Title: Saccharomyces cerevisiae Endoribonuclease YSH1 (YSH1)

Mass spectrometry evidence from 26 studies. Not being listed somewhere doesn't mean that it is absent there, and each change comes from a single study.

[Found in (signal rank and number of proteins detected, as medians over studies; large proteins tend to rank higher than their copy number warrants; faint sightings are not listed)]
cultured cells	rank 2100 of 3800 (21 studies, middle half 1900 to 2500)

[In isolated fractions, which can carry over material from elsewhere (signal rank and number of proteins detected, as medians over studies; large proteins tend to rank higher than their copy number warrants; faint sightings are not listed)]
cultured cells, chromatin	rank 890 of 4600 (1 study)
cultured cells, nucleus	rank 860 of 3400 (1 study)

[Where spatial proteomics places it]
nucleus	yeast cells